Elongation factor 1-delta, putative (PF3D7_0319600), Plasmodium falciparum

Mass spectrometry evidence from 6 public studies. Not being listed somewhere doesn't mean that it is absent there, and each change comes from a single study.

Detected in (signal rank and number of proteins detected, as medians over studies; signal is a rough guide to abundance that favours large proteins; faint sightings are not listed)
asexual blood stage (Plasmodium falciparum with Homo sapiens) [rank 180 of 5900 (1 study)]
cultured cells [rank 250 of 3800 (2 studies, 240 to 260)]
stage V gametocytes [rank 260 of 2300 (1 study)]
cultured cells (Plasmodium falciparum with Homo sapiens) [rank 530 of 2500 (1 study)]
gametocytes [rank 2900 of 4300 (1 study)]

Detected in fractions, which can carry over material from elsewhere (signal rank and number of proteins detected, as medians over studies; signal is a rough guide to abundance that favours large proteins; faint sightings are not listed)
gametocytes, 45-60% sucrose fraction [rank 440 of 1700 (1 study)]